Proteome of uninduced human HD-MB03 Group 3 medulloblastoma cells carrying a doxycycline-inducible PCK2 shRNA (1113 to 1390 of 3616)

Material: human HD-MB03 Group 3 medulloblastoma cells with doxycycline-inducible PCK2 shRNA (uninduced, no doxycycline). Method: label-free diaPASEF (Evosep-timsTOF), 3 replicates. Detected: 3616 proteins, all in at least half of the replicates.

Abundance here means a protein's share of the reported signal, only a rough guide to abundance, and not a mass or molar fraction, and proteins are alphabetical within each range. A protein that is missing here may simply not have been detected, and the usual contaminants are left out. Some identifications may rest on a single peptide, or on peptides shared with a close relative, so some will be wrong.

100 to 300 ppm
Gene	Protein id	Name
AARS1	P49588	Alanine--tRNA ligase, cytoplasmic
AASDHPPT	Q9NRN7	L-aminoadipate-semialdehyde dehydrogenase-phosphopantetheinyl transferase
ACIN1	Q9UKV3	Apoptotic chromatin condensation inducer in the nucleus
ACTR2	P61160	Actin-related protein 2
ACY1	Q03154	Aminoacylase-1
AFG3L2	Q9Y4W6	Mitochondrial inner membrane m-AAA protease component AFG3L2
AK1	P00568	Adenylate kinase isoenzyme 1
AK4	P27144	Adenylate kinase 4, mitochondrial
AKR1A1	P14550	Aldo-keto reductase family 1 member A1
ALG8	Q9BVK2	Dolichyl pyrophosphate Glc1Man9GlcNAc2 alpha-1,3-glucosyltransferase
APIP	Q96GX9	Methylthioribulose-1-phosphate dehydratase
ARFIP1	P53367	Arfaptin-1
ARL3	P36405	ADP-ribosylation factor-like protein 3
ASNS	P08243	Asparagine synthetase [glutamine-hydrolyzing]
ASPH	Q12797	Aspartyl/asparaginyl beta-hydroxylase
ASS1	P00966	Argininosuccinate synthase
ATAD2	Q6PL18	ATPase family AAA domain-containing protein 2
ATP1B3	P54709	Sodium/potassium-transporting ATPase subunit beta-3
ATP5ME	P56385	ATP synthase F(0) complex subunit e, mitochondrial
BAZ1B	Q9UIG0	Tyrosine-protein kinase BAZ1B
BCLAF1	Q9NYF8	Bcl-2-associated transcription factor 1
BCS1L	Q9Y276	Mitochondrial chaperone BCS1
BECN1	Q14457	Beclin-1
BMS1	Q14692	Ribosome biogenesis protein BMS1 homolog
BOP1	Q14137	Ribosome biogenesis protein BOP1
BROX	Q5VW32	BRO1 domain-containing protein BROX
BTAF1	O14981	TATA-binding protein-associated factor 172
C3	P01024	Complement C3
CBS	P35520	Cystathionine beta-synthase
CBX5	P45973	Chromobox protein homolog 5
CCDC134	Q9H6E4	Coiled-coil domain-containing protein 134
CDC5L	Q99459	Cell division cycle 5-like protein
CDK6	Q00534	Cyclin-dependent kinase 6
CEP170	Q5SW79	Centrosomal protein of 170 kDa
CHCHD3	Q9NX63	MICOS complex subunit MIC19
CILK1	Q9UPZ9	Serine/threonine-protein kinase ICK
CISD1	Q9NZ45	CDGSH iron-sulfur domain-containing protein 1
CISD2	Q8N5K1	CDGSH iron-sulfur domain-containing protein 2
CIT	O14578	Citron Rho-interacting kinase
CKS1B	P61024	Cyclin-dependent kinases regulatory subunit 1
CLNS1A	P54105	Methylosome subunit pICln
CLPP	Q16740	ATP-dependent Clp protease proteolytic subunit, mitochondrial
CLPX	O76031	ATP-dependent clpX-like chaperone, mitochondrial
CLUH	O75153	Clustered mitochondria protein homolog
CMSS1	Q9BQ75	Protein CMSS1
CNPY3	Q9BT09	Protein canopy homolog 3
COPB1	P53618	Coatomer subunit beta
COPS5	Q92905	COP9 signalosome complex subunit 5
CRNKL1	Q9BZJ0	Crooked neck-like protein 1
CSNK1A1	P48729	Casein kinase I isoform alpha
CSNK2A1	P68400	Casein kinase II subunit alpha
CSTF1	Q05048	Cleavage stimulation factor subunit 1
CTNND1	O60716	Catenin delta-1
CTSB	P07858	Cathepsin B
CUL3	Q13618	Cullin-3
DAPK3	O43293	Death-associated protein kinase 3
DCXR	Q7Z4W1	L-xylulose reductase
DDB2	Q92466	DNA damage-binding protein 2
DDX19A	Q9NUU7	ATP-dependent RNA helicase DDX19A
DDX28	Q9NUL7	Probable ATP-dependent RNA helicase DDX28
DDX49	Q9Y6V7	Probable ATP-dependent RNA helicase DDX49
DDX6	P26196	Probable ATP-dependent RNA helicase DDX6
DKC1	O60832	H/ACA ribonucleoprotein complex subunit DKC1
DNAAF5	Q86Y56	Dynein axonemal assembly factor 5
DNAJA3	Q96EY1	DnaJ homolog subfamily A member 3, mitochondrial
DNAJC7	Q99615	DnaJ homolog subfamily C member 7
DNM1	Q05193	Dynamin-1
DNM1L	O00429	Dynamin-1-like protein
DNPEP	Q9ULA0	Aspartyl aminopeptidase
DPP3	Q9NY33	Dipeptidyl peptidase 3
DPYSL3	Q14195	Dihydropyrimidinase-related protein 3
DYRK2	Q92630	Dual specificity tyrosine-phosphorylation-regulated kinase 2
ECH1	Q13011	Delta(3,5)-Delta(2,4)-dienoyl-CoA isomerase, mitochondrial
ECI1	P42126	Enoyl-CoA delta isomerase 1, mitochondrial
EDF1	O60869	Endothelial differentiation-related factor 1
EIF2B5	Q13144	Translation initiation factor eIF2B subunit epsilon
EML1	O00423	Echinoderm microtubule-associated protein-like 1
EML4	Q9HC35	Echinoderm microtubule-associated protein-like 4
EPB41L3	Q9Y2J2	Band 4.1-like protein 3
EXOSC2	Q13868	Exosome complex component RRP4
EXOSC9	Q06265	Exosome complex component RRP45
FARSA	Q9Y285	Phenylalanine--tRNA ligase alpha subunit
FTO	Q9C0B1	Alpha-ketoglutarate-dependent dioxygenase FTO
FXR1	P51114	RNA-binding protein FXR1
GAA	P10253	Lysosomal alpha-glucosidase
GALNT2	Q10471	Polypeptide N-acetylgalactosaminyltransferase 2
GATD3	P0DPI2	Glutamine amidotransferase-like class 1 domain-containing protein 3, mitochondrial
GFPT1	Q06210	Glutamine--fructose-6-phosphate aminotransferase [isomerizing] 1
GNL2	Q13823	Nucleolar GTP-binding protein 2
GOLM1	Q8NBJ4	Golgi membrane protein 1
GPD1L	Q8N335	Glycerol-3-phosphate dehydrogenase 1-like protein
GRB2	P62993	Growth factor receptor-bound protein 2
GTF3C2	Q8WUA4	General transcription factor 3C polypeptide 2
HACD3	Q9P035	Very-long-chain (3R)-3-hydroxyacyl-CoA dehydratase 3
HAT1	O14929	Histone acetyltransferase type B catalytic subunit
HEATR1	Q9H583	HEAT repeat-containing protein 1
HIBADH	P31937	3-hydroxyisobutyrate dehydrogenase, mitochondrial
HINT1	P49773	Adenosine 5'-monophosphoramidase HINT1
HTRA2	O43464	Serine protease HTRA2, mitochondrial
IDH1	O75874	Isocitrate dehydrogenase [NADP] cytoplasmic
IDH3B	O43837	Isocitrate dehydrogenase [NAD] subunit beta, mitochondrial
IK	Q13123	Protein Red
IMMT	Q16891	MICOS complex subunit MIC60
IPO9	Q96P70	Importin-9
ITGB1	P05556	Integrin beta-1
KDM3B	Q7LBC6	Lysine-specific demethylase 3B
KIF1B	O60333	Kinesin-like protein KIF1B
LGALS1	P09382	Galectin-1
LIG1	P18858	DNA ligase 1
LLPH	Q9BRT6	Protein LLP homolog
LNPK	Q9C0E8	Endoplasmic reticulum junction formation protein lunapark
LSM6	P62312	U6 snRNA-associated Sm-like protein LSm6
LSM7	Q9UK45	U6 snRNA-associated Sm-like protein LSm7
LUC7L2	Q9Y383	Putative RNA-binding protein Luc7-like 2
LYPLA1	O75608	Acyl-protein thioesterase 1
MAEA	Q7L5Y9	E3 ubiquitin-protein transferase MAEA
MAK16	Q9BXY0	Protein MAK16 homolog
MAPRE3	Q9UPY8	Microtubule-associated protein RP/EB family member 3
MFAP1	P55081	Microfibrillar-associated protein 1
MIX23	Q4VC31	Protein MIX23
MKI67	P46013	Proliferation marker protein Ki-67
MRPL14	Q6P1L8	Large ribosomal subunit protein uL14m
MRPL24	Q96A35	Large ribosomal subunit protein uL24m
MRPL38	Q96DV4	Large ribosomal subunit protein mL38
MRPL58	Q14197	Large ribosomal subunit protein mL62
MRPS11	P82912	Small ribosomal subunit protein uS11m
MRPS7	Q9Y2R9	Small ribosomal subunit protein uS7m
MRRF	Q96E11	Ribosome-recycling factor, mitochondrial
MSH2	P43246	DNA mismatch repair protein Msh2
MSH6	P52701	DNA mismatch repair protein Msh6
MTHFD1L	Q6UB35	Monofunctional C1-tetrahydrofolate synthase, mitochondrial
MXRA7	P84157	Matrix-remodeling-associated protein 7
NAA25	Q14CX7	N-alpha-acetyltransferase 25, NatB auxiliary subunit
NACA2	Q9H009	Nascent polypeptide-associated complex subunit alpha-2
NAPA	P54920	Alpha-soluble NSF attachment protein
NAXE	Q8NCW5	NAD(P)H-hydrate epimerase
NCAPD2	Q15021	Condensin complex subunit 1
NCAPG	Q9BPX3	Condensin complex subunit 3
NDUFA10	O95299	NADH dehydrogenase [ubiquinone] 1 alpha subcomplex subunit 10, mitochondrial
NDUFB10	O96000	NADH dehydrogenase [ubiquinone] 1 beta subcomplex subunit 10
NDUFB11	Q9NX14	NADH dehydrogenase [ubiquinone] 1 beta subcomplex subunit 11, mitochondrial
NDUFV1	P49821	NADH dehydrogenase [ubiquinone] flavoprotein 1, mitochondrial
NDUFV2	P19404	NADH dehydrogenase [ubiquinone] flavoprotein 2, mitochondrial
NECAP1	Q8NC96	Adaptin ear-binding coat-associated protein 1
NOC2L	Q9Y3T9	Nucleolar complex protein 2 homolog
NOP58	Q9Y2X3	Nucleolar protein 58
NUDCD2	Q8WVJ2	NudC domain-containing protein 2
NUP155	O75694	Nuclear pore complex protein Nup155
NUP85	Q9BW27	Nuclear pore complex protein Nup85
NYNRIN	Q9P2P1	Protein NYNRIN
PAFAH1B1	P43034	Platelet-activating factor acetylhydrolase IB subunit beta
PAK1IP1	Q9NWT1	p21-activated protein kinase-interacting protein 1
PARD6B	Q9BYG5	Partitioning defective 6 homolog beta
PBDC1	Q9BVG4	Protein PBDC1
PDCD10	Q9BUL8	Programmed cell death protein 10
PDCD5	O14737	Programmed cell death protein 5
PDLIM5	Q96HC4	PDZ and LIM domain protein 5
PDXK	O00764	Pyridoxal kinase
PDXP	Q96GD0	Chronophin
PGM2	Q96G03	Phosphopentomutase
PLEC	Q15149	Plectin
PLOD1	Q02809	Procollagen-lysine,2-oxoglutarate 5-dioxygenase 1
PLS3	P13797	Plastin-3
PNO1	Q9NRX1	RNA-binding protein PNO1
POLE3	Q9NRF9	DNA polymerase epsilon subunit 3
POP1	Q99575	Ribonucleases P/MRP protein subunit POP1
POTEF	A5A3E0	POTE ankyrin domain family member F
PPP2R5E	Q16537	Serine/threonine-protein phosphatase 2A 56 kDa regulatory subunit epsilon isoform
PRCC	Q92733	Proline-rich protein PRCC
PRPF4	O43172	U4/U6 small nuclear ribonucleoprotein Prp4
PRPF40A	O75400	Pre-mRNA-processing factor 40 homolog A
PRRC2C	Q9Y520	Protein PRRC2C
PSMD4	P55036	26S proteasome non-ATPase regulatory subunit 4
PSMD8	P48556	26S proteasome non-ATPase regulatory subunit 8
PSMG1	O95456	Proteasome assembly chaperone 1
PTP4A1	Q93096	Protein tyrosine phosphatase type IVA 1
PUS1	Q9Y606	Pseudouridylate synthase 1 homolog
PUS7	Q96PZ0	Pseudouridylate synthase 7 homolog
QARS1	P47897	Glutamine--tRNA ligase
QTRT1	Q9BXR0	Queuine tRNA-ribosyltransferase catalytic subunit 1
RAB15	P59190	Ras-related protein Rab-15
RAB5B	P61020	Ras-related protein Rab-5B
RAB6A	P20340	Ras-related protein Rab-6A
RABL3	Q5HYI8	Rab-like protein 3
RANGAP1	P46060	Ran GTPase-activating protein 1
RAVER1	Q8IY67	Ribonucleoprotein PTB-binding 1
RBBP6	Q7Z6E9	E3 ubiquitin-protein ligase RBBP6
RBM10	P98175	RNA-binding protein 10
RBM25	P49756	RNA-binding protein 25
RBPJ	Q06330	Recombining binding protein suppressor of hairless
RECQL5	O94762	ATP-dependent DNA helicase Q5
RER1	O15258	Protein RER1
RFC2	P35250	Replication factor C subunit 2
RFC4	P35249	Replication factor C subunit 4
RIOX2	Q8IUF8	Ribosomal oxygenase 2
RO60	P10155	RNA-binding protein RO60
ROCK2	O75116	Rho-associated protein kinase 2
RPL34	P49207	Large ribosomal subunit protein eL34
RPL7L1	Q6DKI1	Ribosomal protein uL30-like
RPS27L	Q71UM5	Ribosomal protein eS27-like
RPS5	P46782	Small ribosomal subunit protein uS7
RRP1B	Q14684	Ribosomal RNA processing protein 1 homolog B
RRS1	Q15050	Ribosome biogenesis regulatory protein homolog
S100A13	Q99584	Protein S100-A13
SARS1	P49591	Serine--tRNA ligase, cytoplasmic
SART3	Q15020	Spliceosome associated factor 3, U4/U6 recycling protein
SCP2	P22307	Sterol carrier protein 2
SEC16A	O15027	Protein transport protein Sec16A
SEC23B	Q15437	Protein transport protein Sec23B
SEC61B	P60468	Protein transport protein Sec61 subunit beta
SEPHS1	P49903	Selenide, water dikinase 1
SFN	P31947	14-3-3 protein sigma
SFXN1	Q9H9B4	Sideroflexin-1
SFXN3	Q9BWM7	Sideroflexin-3
SIN3A	Q96ST3	Paired amphipathic helix protein Sin3a
SMC2	O95347	Structural maintenance of chromosomes protein 2
SMC4	Q9NTJ3	Structural maintenance of chromosomes protein 4
SMN1	Q16637	Survival motor neuron protein
SNRPB	P14678	Small nuclear ribonucleoprotein-associated proteins B and B'
SNRPE	P62304	Small nuclear ribonucleoprotein E
SON	P18583	Protein SON
SPATS2L	Q9NUQ6	SPATS2-like protein
SPIRE2	Q8WWL2	Protein spire homolog 2
SPTBN2	O15020	Spectrin beta chain, non-erythrocytic 2
SRP72	O76094	Signal recognition particle subunit SRP72
SRPRB	Q9Y5M8	Signal recognition particle receptor subunit beta
SRRM1	Q8IYB3	Serine/arginine repetitive matrix protein 1
STT3A	P46977	Dolichyl-diphosphooligosaccharide--protein glycosyltransferase subunit STT3A
SUCLA2	Q9P2R7	Succinate--CoA ligase [ADP-forming] subunit beta, mitochondrial
SUGP2	Q8IX01	SURP and G-patch domain-containing protein 2
SUGT1	Q9Y2Z0	Protein SGT1 homolog
SUMO1	P63165	Small ubiquitin-related modifier 1
SUPT5H	O00267	Transcription elongation factor SPT5
SYNGR2	O43760	Synaptogyrin-2
SYNM	O15061	Synemin
TBRG4	Q969Z0	FAST kinase domain-containing protein 4
THOC2	Q8NI27	THO complex subunit 2
TIMM44	O43615	Mitochondrial import inner membrane translocase subunit TIM44
TKFC	Q3LXA3	Triokinase/FMN cyclase
TM9SF3	Q9HD45	Transmembrane 9 superfamily member 3
TMED9	Q9BVK6	Transmembrane emp24 domain-containing protein 9
TMEM11	P17152	Transmembrane protein 11, mitochondrial
TMEM201	Q5SNT2	Transmembrane protein 201
TPX2	Q9ULW0	Targeting protein for Xklp2
TRA2A	Q13595	Transformer-2 protein homolog alpha
TRIM25	Q14258	E3 ubiquitin/ISG15 ligase TRIM25
TRIP10	Q15642	Cdc42-interacting protein 4
TRMT10C	Q7L0Y3	tRNA methyltransferase 10 homolog C
TSN	Q15631	Translin
TUBB6	Q9BUF5	Tubulin beta-6 chain
TXLNA	P40222	Alpha-taxilin
UBA2	Q9UBT2	SUMO-activating enzyme subunit 2
UBA6	A0AVT1	Ubiquitin-like modifier-activating enzyme 6
UBAP2	Q5T6F2	Ubiquitin-associated protein 2
UBE2G2	P60604	Ubiquitin-conjugating enzyme E2 G2
UBE2M	P61081	NEDD8-conjugating enzyme Ubc12
UBE2O	Q9C0C9	(E3-independent) E2 ubiquitin-conjugating enzyme
UBE3A	Q05086	Ubiquitin-protein ligase E3A
UBQLN2	Q9UHD9	Ubiquilin-2
UBR5	O95071	E3 ubiquitin-protein ligase UBR5
UCHL5	Q9Y5K5	Ubiquitin carboxyl-terminal hydrolase isozyme L5
UMPS	P11172	Uridine 5'-monophosphate synthase
UPF1	Q92900	Regulator of nonsense transcripts 1
UQCRC1	P31930	Cytochrome b-c1 complex subunit 1, mitochondrial
USO1	O60763	General vesicular transport factor p115
USP7	Q93009	Ubiquitin carboxyl-terminal hydrolase 7
UTP3	Q9NQZ2	Something about silencing protein 10
UTP4	Q969X6	U3 small nucleolar RNA-associated protein 4 homolog
VAT1	Q99536	Synaptic vesicle membrane protein VAT-1 homolog
VAT1L	Q9HCJ6	Synaptic vesicle membrane protein VAT-1 homolog-like
VDAC3	Q9Y277	Non-selective voltage-gated ion channel VDAC3
VPS26A	O75436	Vacuolar protein sorting-associated protein 26A
VPS29	Q9UBQ0	Vacuolar protein sorting-associated protein 29
WDR5	P61964	WD repeat-containing protein 5
XPO5	Q9HAV4	Exportin-5
YTHDC1	Q96MU7	YTH domain-containing protein 1
ZMPSTE24	O75844	CAAX prenyl protease 1 homolog
ZRANB2	O95218	Zinc finger Ran-binding domain-containing protein 2